**TOMM40 – Mitochondrial import receptor subunit TOM40 homolog in Equus caballus**

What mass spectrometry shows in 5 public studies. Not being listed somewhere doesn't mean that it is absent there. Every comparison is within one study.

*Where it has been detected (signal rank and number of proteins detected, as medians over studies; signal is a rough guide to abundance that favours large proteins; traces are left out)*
• left ventricle  rank 1400 of 4500 (1 study)
• superficial digital flexor tendon  rank 1700 of 4600 (1 study)
• right ventricle  rank 1700 of 4600 (1 study)
• myofibroblasts  rank 1500 of 3200 (1 study)
• common digital extensor tendon  rank 1700 of 3800 (1 study)
• right atrium  rank 1900 of 4800 (1 study)
• deep digital flexor tendon  rank 1900 of 3900 (1 study)
• left atrium  rank 1900 of 3100 (3 studies, 1500 to 2100)